== High-protein versus control liquid meal in streptozotocin-diabetic mouse liver: anionic metabolites ==

Mice made insulin-deficient with streptozotocin were fasted for 16 hours and then given either a standard liquid diet or an isocaloric high-protein liquid diet, in which protein replaced most of the carbohydrate. Livers were collected two hours after feeding. Organic acids, sugar phosphates and nucleotides were measured by capillary electrophoresis time-of-flight mass spectrometry.

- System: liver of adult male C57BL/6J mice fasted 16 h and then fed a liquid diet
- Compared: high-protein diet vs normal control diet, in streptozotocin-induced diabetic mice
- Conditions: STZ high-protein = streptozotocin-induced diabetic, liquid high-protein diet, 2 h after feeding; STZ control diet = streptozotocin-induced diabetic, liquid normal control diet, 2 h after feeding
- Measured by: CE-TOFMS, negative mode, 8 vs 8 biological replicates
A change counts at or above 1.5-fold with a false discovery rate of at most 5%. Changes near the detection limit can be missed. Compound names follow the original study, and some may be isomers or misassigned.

Of 29 compounds compared, 2 were higher and none lower in “STZ high-protein” than in “STZ control diet”.

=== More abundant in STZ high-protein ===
- 2-Hydroxybutyric acid — 2.1×, 8/8 agree, q=0.0006
- Fumaric acid — 1.5×, 8/8 agree, q=0.03

Two metabolites pass the test, both rising after the protein meal. 2-Hydroxybutyric acid forms from 2-oxobutyrate, an intermediate of threonine and methionine catabolism, which fits a larger amino acid load. Fumaric acid links the TCA cycle with the urea cycle.